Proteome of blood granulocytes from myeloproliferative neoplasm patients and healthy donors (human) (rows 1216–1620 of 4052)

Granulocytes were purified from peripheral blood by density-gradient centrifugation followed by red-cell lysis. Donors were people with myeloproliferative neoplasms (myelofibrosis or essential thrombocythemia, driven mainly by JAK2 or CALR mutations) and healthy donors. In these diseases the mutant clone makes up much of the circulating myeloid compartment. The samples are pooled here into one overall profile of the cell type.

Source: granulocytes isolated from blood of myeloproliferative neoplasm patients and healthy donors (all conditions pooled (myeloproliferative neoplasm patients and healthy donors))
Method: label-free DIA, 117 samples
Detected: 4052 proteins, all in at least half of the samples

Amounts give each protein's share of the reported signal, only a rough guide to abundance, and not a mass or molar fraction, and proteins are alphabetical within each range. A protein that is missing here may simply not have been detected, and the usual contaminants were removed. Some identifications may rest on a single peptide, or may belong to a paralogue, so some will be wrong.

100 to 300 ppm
ADD3 (Gamma-adducin)
ANTXR2 (Anthrax toxin receptor 2)
AP3B1 (AP-3 complex subunit beta-1)
ATP6V1H (V-type proton ATPase subunit H)
B2M (Beta-2-microglobulin)
BAP18
BUB3 (Mitotic checkpoint protein BUB3)
C1QBP (Complement component 1 Q subcomponent-binding protein, mitochondrial)
CARHSP1 (Calcium-regulated heat-stable protein 1)
CARS1 (Cysteine--tRNA ligase, cytoplasmic)
CASP8 (Caspase-8)
CBX1 (Chromobox protein homolog 1)
CD59 (CD59 glycoprotein)
CIB1 (Calcium and integrin-binding protein 1)
CNP (2',3'-cyclic-nucleotide 3'-phosphodiesterase)
CRIP1 (Cysteine-rich protein 1)
CXorf38 (Uncharacterized protein CXorf38)
DBI (Acyl-CoA-binding protein)
DDX41 (Probable ATP-dependent RNA helicase DDX41)
DGKA (Diacylglycerol kinase alpha)
DYNC1I2 (Cytoplasmic dynein 1 intermediate chain 2)
EIF3K (Eukaryotic translation initiation factor 3 subunit K)
EPRS1 (Bifunctional glutamate/proline--tRNA ligase)
ESD (S-formylglutathione hydrolase)
GAR1 (H/ACA ribonucleoprotein complex subunit 1)
GATD1 (Glutamine amidotransferase-like class 1 domain-containing protein 1)
GLA (Alpha-galactosidase A)
GSPT1 (Eukaryotic peptide chain release factor GTP-binding subunit ERF3A)
GSR (Glutathione reductase, mitochondrial)
HIGD1A (HIG1 domain family member 1A, mitochondrial)
HINT1 (Adenosine 5'-monophosphoramidase HINT1)
HNRNPH2 (Heterogeneous nuclear ribonucleoprotein H2)
HSPB11
IGF2R (Cation-independent mannose-6-phosphate receptor)
KIF5B (Kinesin-1 heavy chain)
LAMTOR1 (Ragulator complex protein LAMTOR1)
LNPK (Endoplasmic reticulum junction formation protein lunapark)
LPGAT1 (Acyl-CoA:lysophosphatidylglycerol acyltransferase 1)
LRRC25 (Leucine-rich repeat-containing protein 25)
LSM2 (U6 snRNA-associated Sm-like protein LSm2)
LST1 (Leukocyte-specific transcript 1 protein)
LTC4S (Leukotriene C4 synthase)
MAP1S (Microtubule-associated protein 1S)
MATR3 (Matrin-3)
MGAT1 (Alpha-1,3-mannosyl-glycoprotein 2-beta-N-acetylglucosaminyltransferase)
MGST1 (Microsomal glutathione S-transferase 1)
MSRA (Mitochondrial peptide methionine sulfoxide reductase)
MX2 (Interferon-induced GTP-binding protein Mx2)
MYH10 (Myosin-10)
NDUFS3 (NADH dehydrogenase [ubiquinone] iron-sulfur protein 3, mitochondrial)
NRF1 (Nuclear respiratory factor 1)
NUDT2 (Bis(5'-nucleosyl)-tetraphosphatase [asymmetrical])
OSTM1 (Osteopetrosis-associated transmembrane protein 1)
PDCD4 (Programmed cell death protein 4)
PHKB (Phosphorylase b kinase regulatory subunit beta)
PITPNA (Phosphatidylinositol transfer protein alpha isoform)
PLEKHO2 (Pleckstrin homology domain-containing family O member 2)
PRDX4 (Peroxiredoxin-4)
PSD4 (PH and SEC7 domain-containing protein 4)
PSMB4 (Proteasome subunit beta type-4)
RAB4B (Ras-related protein Rab-4B)
RASGRP2 (RAS guanyl-releasing protein 2)
RBM39 (RNA-binding protein 39)
RCC2 (Protein RCC2)
RGS14 (Regulator of G-protein signaling 14)
RHOC (Rho-related GTP-binding protein RhoC)
RMDN1 (Regulator of microtubule dynamics protein 1)
RO60 (RNA-binding protein RO60)
RPL18A (Large ribosomal subunit protein eL20)
RPL3 (Large ribosomal subunit protein uL3)
RPL35A (Large ribosomal subunit protein eL33)
RPL4 (Large ribosomal subunit protein uL4)
RPRD1B (Regulation of nuclear pre-mRNA domain-containing protein 1B)
RPS25 (Small ribosomal subunit protein eS25)
RPS4X (Small ribosomal subunit protein eS4, X isoform)
RTCB (RNA-splicing ligase RtcB homolog)
SEC23A (Protein transport protein Sec23A)
SEC24C (Protein transport protein Sec24C)
SLC25A20 (Mitochondrial carnitine/acylcarnitine carrier protein)
SLC44A1 (Choline transporter-like protein 1)
SNRNP200 (U5 small nuclear ribonucleoprotein 200 kDa helicase)
SURF4 (Surfeit locus protein 4)
SYNJ1 (Synaptojanin-1)
TANGO2 (Transport and Golgi organization protein 2 homolog)
UBA5 (Ubiquitin-like modifier-activating enzyme 5)
VPS18 (Vacuolar protein sorting-associated protein 18 homolog)
VPS29 (Vacuolar protein sorting-associated protein 29)
WBP2 (WW domain-binding protein 2)
WIPI2 (WD repeat domain phosphoinositide-interacting protein 2)
XRN2 (5'-3' exoribonuclease 2)

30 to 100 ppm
AARS1 (Alanine--tRNA ligase, cytoplasmic)
ABHD17B (Alpha/beta hydrolase domain-containing protein 17B)
ACP2 (Lysosomal acid phosphatase)
ACTR1B (Beta-centractin)
ADA2 (Adenosine deaminase 2)
ADAM8 (Disintegrin and metalloproteinase domain-containing protein 8)
ADGRE3 (Adhesion G protein-coupled receptor E3)
ADPGK (ADP-dependent glucokinase)
ADPRS (ADP-ribosylhydrolase ARH3)
ALAD (Delta-aminolevulinic acid dehydratase)
ALPL (Alkaline phosphatase, tissue-nonspecific isozyme)
ANKRD13A (Ankyrin repeat domain-containing protein 13A)
ANO10 (Anoctamin-10)
AP2A2 (AP-2 complex subunit alpha-2)
AP2M1 (AP-2 complex subunit mu)
AP3M1 (AP-3 complex subunit mu-1)
ARFIP1 (Arfaptin-1)
ARHGAP15 (Rho GTPase-activating protein 15)
ARL3 (ADP-ribosylation factor-like protein 3)
ARMT1 (Damage-control phosphatase ARMT1)
ARSB (Arylsulfatase B)
ASAP1 (Arf-GAP with SH3 domain, ANK repeat and PH domain-containing protein 1)
ATG12 (Ubiquitin-like protein ATG12)
ATP5ME (ATP synthase F(0) complex subunit e, mitochondrial)
ATP5MK (ATP synthase F(0) complex subunit k, mitochondrial)
ATP5PO (ATP synthase peripheral stalk subunit OSCP, mitochondrial)
ATP6V1G1 (V-type proton ATPase subunit G 1)
BAK1 (Bcl-2 homologous antagonist/killer)
BLOC1S2 (Biogenesis of lysosome-related organelles complex 1 subunit 2)
BRAF (Serine/threonine-protein kinase B-raf)
BROX (BRO1 domain-containing protein BROX)
BST2 (Bone marrow stromal antigen 2)
C11orf68 (UPF0696 protein C11orf68)
C3 (Complement C3)
CACYBP (Calcyclin-binding protein)
CAPNS1 (Calpain small subunit 1)
CBR1 (Carbonyl reductase [NADPH] 1)
CCDC22 (Coiled-coil domain-containing protein 22)
CCS (Copper chaperone for superoxide dismutase)
CD14 (Monocyte differentiation antigen CD14)
CD44 (CD44 antigen)
CDCA2 (Cell division cycle-associated protein 2)
CELF2 (CUGBP Elav-like family member 2)
CHMP6 (Charged multivesicular body protein 6)
CLCN7 (H(+)/Cl(-) exchange transporter 7)
CMPK1 (UMP-CMP kinase)
CMTM6 (CKLF-like MARVEL transmembrane domain-containing protein 6)
CNIH4 (Protein cornichon homolog 4)
COPS4 (COP9 signalosome complex subunit 4)
CORO1B (Coronin-1B)
COX6C (Cytochrome c oxidase subunit 6C)
COX7A2 (Cytochrome c oxidase subunit 7A2, mitochondrial)
CPT1A (Carnitine O-palmitoyltransferase 1, liver isoform)
CPT2 (Carnitine O-palmitoyltransferase 2, mitochondrial)
CRISP3 (Cysteine-rich secretory protein 3)
CRYBG1 (Beta/gamma crystallin domain-containing protein 1)
CRYL1 (Lambda-crystallin homolog)
CST3 (Cystatin-C)
CSTF3 (Cleavage stimulation factor subunit 3)
CTPS1 (CTP synthase 1)
CYC1 (Cytochrome c1, heme protein, mitochondrial)
CYTH1 (Cytohesin-1)
CYTH4 (Cytohesin-4)
DAZAP1 (DAZ-associated protein 1)
DCPS (m7GpppX diphosphatase)
DCTN4 (Dynactin subunit 4)
DCUN1D1 (DCN1-like protein 1)
DDI2 (Protein DDI1 homolog 2)
DDX3X (ATP-dependent RNA helicase DDX3X)
DDX46 (Probable ATP-dependent RNA helicase DDX46)
DGUOK (Deoxyguanosine kinase, mitochondrial)
DHCR7 (7-dehydrocholesterol reductase)
DKC1 (H/ACA ribonucleoprotein complex subunit DKC1)
DLAT (Dihydrolipoyllysine-residue acetyltransferase component of pyruvate dehydrogenase complex, mitochondrial)
DNAJC5 (DnaJ homolog subfamily C member 5)
DOCK5 (Dedicator of cytokinesis protein 5)
DPP9 (Dipeptidyl peptidase 9)
DRG1 (Developmentally-regulated GTP-binding protein 1)
ECI1 (Enoyl-CoA delta isomerase 1, mitochondrial)
EIF3B (Eukaryotic translation initiation factor 3 subunit B)
EIF3F (Eukaryotic translation initiation factor 3 subunit F)
EIF3L (Eukaryotic translation initiation factor 3 subunit L)
EIF3M (Eukaryotic translation initiation factor 3 subunit M)
EIF4E (Eukaryotic translation initiation factor 4E)
ENPP4 (Bis(5'-adenosyl)-triphosphatase ENPP4)
EPB41 (Protein 4.1)
EPN1 (Epsin-1)
ERH (Enhancer of rudimentary homolog)
EVI2B (Protein EVI2B)
FBXO22 (F-box only protein 22)
FCSK (L-fucose kinase)
FDPS (Farnesyl pyrophosphate synthase)
FGA (Fibrinogen alpha chain)
FKBP3 (Peptidyl-prolyl cis-trans isomerase FKBP3)
FPR2 (N-formyl peptide receptor 2)
FRYL (Protein furry homolog-like)
GAK (Cyclin-G-associated kinase)
GAPVD1 (GTPase-activating protein and VPS9 domain-containing protein 1)
GBA
GHITM (Growth hormone-inducible transmembrane protein)
GLB1 (Beta-galactosidase)
GNB4 (Guanine nucleotide-binding protein subunit beta-4)
GNG5 (Guanine nucleotide-binding protein G(I)/G(S)/G(O) subunit gamma-5)
GPAT4 (Glycerol-3-phosphate acyltransferase 4)
GPD1L (Glycerol-3-phosphate dehydrogenase 1-like protein)
GPX4 (Phospholipid hydroperoxide glutathione peroxidase GPX4)
GRHPR (Glyoxylate reductase/hydroxypyruvate reductase)
HBE1 (Hemoglobin subunit epsilon)
HBG1 (Hemoglobin subunit gamma-1)
HDDC2 (5'-deoxynucleotidase HDDC2)
HGSNAT (Heparan-alpha-glucosaminide N-acetyltransferase)
HIDE1 (Protein HIDE1)
HMGB3 (High mobility group protein B3)
HNRNPH3 (Heterogeneous nuclear ribonucleoprotein H3)
HOOK3 (Protein Hook homolog 3)
HSD17B10 (3-hydroxyacyl-CoA dehydrogenase type-2)
HSD17B12 (Very-long-chain 3-oxoacyl-CoA reductase)
HSPA2 (Heat shock-related 70 kDa protein 2)
HTATIP2 (Protein HTATIP2)
HYOU1 (Hypoxia up-regulated protein 1)
IFI30 (Gamma-interferon-inducible lysosomal thiol reductase)
IGHA1 (Immunoglobulin heavy constant alpha 1)
IPO5 (Importin-5)
KHDRBS1 (KH domain-containing, RNA-binding, signal transduction-associated protein 1)
LAMP2 (Lysosome-associated membrane glycoprotein 2)
LAMTOR2 (Ragulator complex protein LAMTOR2)
LAPTM5 (Lysosomal-associated transmembrane protein 5)
LARS1 (Leucine--tRNA ligase, cytoplasmic)
LCMT1 (Leucine carboxyl methyltransferase 1)
LDAH (Lipid droplet-associated hydrolase)
LITAF (Lipopolysaccharide-induced tumor necrosis factor-alpha factor)
LMAN1 (Protein ERGIC-53)
LRCH4 (Leucine-rich repeat and calponin homology domain-containing protein 4)
LRRC57 (Leucine-rich repeat-containing protein 57)
LSM6 (U6 snRNA-associated Sm-like protein LSm6)
LXN (Latexin)
MAP2K2 (Dual specificity mitogen-activated protein kinase kinase 2)
MAP4K2 (Mitogen-activated protein kinase kinase kinase kinase 2)
MAPK3 (Mitogen-activated protein kinase 3)
MAPKAPK2 (MAP kinase-activated protein kinase 2)
MAT2A (S-adenosylmethionine synthase isoform type-2)
MCTS1 (Malignant T-cell-amplified sequence 1)
MCU (Calcium uniporter protein, mitochondrial)
MEFV (Pyrin)
METTL21A (Protein N-lysine methyltransferase METTL21A)
MICU2 (Calcium uptake protein 2, mitochondrial)
MT-CO2 (Cytochrome c oxidase subunit 2)
MTURN (Maturin)
MYG1 (MYG1 exonuclease)
NAE1 (NEDD8-activating enzyme E1 regulatory subunit)
NANS (N-acetylneuraminate-9-phosphate synthase)
NAP1L1 (Nucleosome assembly protein 1-like 1)
NCOA5 (Nuclear receptor coactivator 5)
NDUFA13 (NADH dehydrogenase [ubiquinone] 1 alpha subcomplex subunit 13)
NDUFB3 (NADH dehydrogenase [ubiquinone] 1 beta subcomplex subunit 3)
NDUFB4 (NADH dehydrogenase [ubiquinone] 1 beta subcomplex subunit 4)
NDUFB8 (NADH dehydrogenase [ubiquinone] 1 beta subcomplex subunit 8, mitochondrial)
NDUFB9 (NADH dehydrogenase [ubiquinone] 1 beta subcomplex subunit 9)
NDUFS7 (NADH dehydrogenase [ubiquinone] iron-sulfur protein 7, mitochondrial)
NEK7 (Serine/threonine-protein kinase Nek7)
NFKB1 (Nuclear factor NF-kappa-B p105 subunit)
NGLY1 (Peptide-N(4)-(N-acetyl-beta-glucosaminyl)asparagine amidase)
NHLRC3 (NHL repeat-containing protein 3)
NME2 (Nucleoside diphosphate kinase B)
NRAS (GTPase NRas)
NUDT16 (U8 snoRNA-decapping enzyme)
NUDT3 (Diphosphoinositol polyphosphate phosphohydrolase 1)
NUP205 (Nuclear pore complex protein Nup205)
OAS3 (2'-5'-oligoadenylate synthase 3)
OASL (2'-5'-oligoadenylate synthase-like protein)
OGA (Protein O-GlcNAcase)
OSBPL8 (Oxysterol-binding protein-related protein 8)
OSCAR (Osteoclast-associated immunoglobulin-like receptor)
PACS1 (Phosphofurin acidic cluster sorting protein 1)
PARP4 (Protein mono-ADP-ribosyltransferase PARP4)
PCNA (Proliferating cell nuclear antigen)
PCTP (Phosphatidylcholine transfer protein)
PDE12 (2',5'-phosphodiesterase 12)
PDS5B (Sister chromatid cohesion protein PDS5 homolog B)
PEPD (Xaa-Pro dipeptidase)
PFAS (Phosphoribosylformylglycinamidine synthase)
PFDN2 (Prefoldin subunit 2)
PFKFB3 (6-phosphofructo-2-kinase/fructose-2,6-bisphosphatase 3)
PFKFB4 (6-phosphofructo-2-kinase/fructose-2,6-bisphosphatase 4)
PGGT1B (Geranylgeranyl transferase type-1 subunit beta)
PICALM (Phosphatidylinositol-binding clathrin assembly protein)
PIK3R1 (Phosphatidylinositol 3-kinase regulatory subunit alpha)
PILRA (Paired immunoglobulin-like type 2 receptor alpha)
PIN1 (Peptidyl-prolyl cis-trans isomerase NIMA-interacting 1)
PLAA (Phospholipase A-2-activating protein)
PLAUR (Urokinase plasminogen activator surface receptor)
PLCB2 (1-phosphatidylinositol 4,5-bisphosphate phosphodiesterase beta-2)
PLGRKT (Plasminogen receptor (KT))
PLOD1 (Procollagen-lysine,2-oxoglutarate 5-dioxygenase 1)
PLPBP (Pyridoxal phosphate homeostasis protein)
PLSCR1 (Phospholipid scramblase 1)
PPIP5K2 (Inositol hexakisphosphate and diphosphoinositol-pentakisphosphate kinase 2)
PRAM1 (PML-RARA-regulated adapter molecule 1)
PRKAR2A (cAMP-dependent protein kinase type II-alpha regulatory subunit)
PRPF19 (Pre-mRNA-processing factor 19)
PRPF38B (Pre-mRNA-splicing factor 38B)
PRPF6 (Pre-mRNA-processing factor 6)
PRPS1 (Ribose-phosphate pyrophosphokinase 1)
PSMA7 (Proteasome subunit alpha type-7)
PSMB5 (Proteasome subunit beta type-5)
PSMB6 (Proteasome subunit beta type-6)
PSMD1 (26S proteasome non-ATPase regulatory subunit 1)
PSMD6 (26S proteasome non-ATPase regulatory subunit 6)
PSTPIP2 (Proline-serine-threonine phosphatase-interacting protein 2)
PTBP3 (Polypyrimidine tract-binding protein 3)
PTDSS1 (Phosphatidylserine synthase 1)
PTGES (Prostaglandin E synthase)
PTPN7 (Tyrosine-protein phosphatase non-receptor type 7)
QDPR (Dihydropteridine reductase)
RAB29 (Ras-related protein Rab-7L1)
RAB37 (Ras-related protein Rab-37)
RAB8A (Ras-related protein Rab-8A)
RAB8B (Ras-related protein Rab-8B)
RABL6 (Rab-like protein 6)
RAC1 (Ras-related C3 botulinum toxin substrate 1)
RAF1 (RAF proto-oncogene serine/threonine-protein kinase)
RBKS (Ribokinase)
RBM8A (RNA-binding protein 8A)
REEP5 (Receptor expression-enhancing protein 5)
RENBP (N-acylglucosamine 2-epimerase)
RGS19 (Regulator of G-protein signaling 19)
RHOA (Transforming protein RhoA)
RNASET2 (Ribonuclease T2)
RNPS1 (RNA-binding protein with serine-rich domain 1)
RPA1 (Replication protein A 70 kDa DNA-binding subunit)
RPL10A (Large ribosomal subunit protein uL1)
RPL30 (Large ribosomal subunit protein eL30)
RPL7A (Large ribosomal subunit protein eL8)
RPL9 (Large ribosomal subunit protein uL6)
RPS5 (Small ribosomal subunit protein uS7)
RPS6KA3 (Ribosomal protein S6 kinase alpha-3)
RPS7 (Small ribosomal subunit protein eS7)
RTCA (RNA 3'-terminal phosphate cyclase)
SEC23IP (SEC23-interacting protein)
SEC61B (Protein transport protein Sec61 subunit beta)
SEC63 (Translocation protein SEC63 homolog)
SELL (L-selectin)
SET (Protein SET)
SF3A1 (Splicing factor 3A subunit 1)
SF3B2 (Splicing factor 3B subunit 2)
SH3BP1 (SH3 domain-binding protein 1)
SIPA1 (Signal-induced proliferation-associated protein 1)
SLC25A40 (Mitochondrial glutathione transporter SLC25A40)
SLC2A1 (Solute carrier family 2, facilitated glucose transporter member 1)
SLK (STE20-like serine/threonine-protein kinase)
SNAP23 (Synaptosomal-associated protein 23)
SNRPA (U1 small nuclear ribonucleoprotein A)
SNRPB2 (U2 small nuclear ribonucleoprotein B'')
SNRPD3 (Small nuclear ribonucleoprotein Sm D3)
SNRPF (Small nuclear ribonucleoprotein F)
SNX1 (Sorting nexin-1)
SPI1 (Transcription factor PU.1)
SPPL2A (Signal peptide peptidase-like 2A)
SPTA1 (Spectrin alpha chain, erythrocytic 1)
SRP54 (Signal recognition particle subunit SRP54)
SRPRA (Signal recognition particle receptor subunit alpha)
SRPRB (Signal recognition particle receptor subunit beta)
SRSF9 (Serine/arginine-rich splicing factor 9)
SSB (Lupus La protein)
SSBP1 (Single-stranded DNA-binding protein, mitochondrial)
SSR3 (Translocon-associated protein subunit gamma)
STAG2 (Cohesin subunit SA-2)
STARD3NL (STARD3 N-terminal-like protein)
STING1 (Stimulator of interferon genes protein)
STK26 (Serine/threonine-protein kinase 26)
STXBP5 (Syntaxin-binding protein 5)
TAB1 (TGF-beta-activated kinase 1 and MAP3K7-binding protein 1)
TAOK3 (Serine/threonine-protein kinase TAO3)
TAP2 (Antigen peptide transporter 2)
TARDBP (TAR DNA-binding protein 43)
TBC1D15 (TBC1 domain family member 15)
TBK1 (Serine/threonine-protein kinase TBK1)
TCERG1 (Transcription elongation regulator 1)
TES (Testin)
TLR2 (Toll-like receptor 2)
TLR8 (Toll-like receptor 8)
TM9SF2 (Transmembrane 9 superfamily member 2)
TM9SF3 (Transmembrane 9 superfamily member 3)
TMC8 (Transmembrane channel-like protein 8)
TMED8 (Protein TMED8)
TMEM11 (Transmembrane protein 11, mitochondrial)
TMEM30A (Cell cycle control protein 50A)
TMEM63A (Mechanosensitive cation channel TMEM63A)
TNFSF14 (Tumor necrosis factor ligand superfamily member 14)
TNPO1 (Transportin-1)
TPD52L2 (Tumor protein D54)
TPM4 (Tropomyosin alpha-4 chain)
TRADD (Tumor necrosis factor receptor type 1-associated DEATH domain protein)
TSPAN14 (Tetraspanin-14)
TULP1 (Tubby-related protein 1)
TXNDC5 (Thioredoxin domain-containing protein 5)
UBA2 (SUMO-activating enzyme subunit 2)
UBE2H (Ubiquitin-conjugating enzyme E2 H)
UBE2L3 (Ubiquitin-conjugating enzyme E2 L3)
UBLCP1 (Ubiquitin-like domain-containing CTD phosphatase 1)
UEVLD (Ubiquitin-conjugating enzyme E2 variant 3)
UFC1 (Ubiquitin-fold modifier-conjugating enzyme 1)
UNC45A (Protein unc-45 homolog A)
UPF1 (Regulator of nonsense transcripts 1)
UQCRFS1 (Cytochrome b-c1 complex subunit Rieske, mitochondrial)
USP7 (Ubiquitin carboxyl-terminal hydrolase 7)
VAMP7 (Vesicle-associated membrane protein 7)
VMA21 (Vacuolar ATPase assembly integral membrane protein VMA21)
VRK1 (Serine/threonine-protein kinase VRK1)
VTA1 (Vacuolar protein sorting-associated protein VTA1 homolog)
WASF2 (Actin-binding protein WASF2)
WDR44 (WD repeat-containing protein 44)
WIPI1 (WD repeat domain phosphoinositide-interacting protein 1)
YKT6 (Synaptobrevin homolog YKT6)
ZMPSTE24 (CAAX prenyl protease 1 homolog)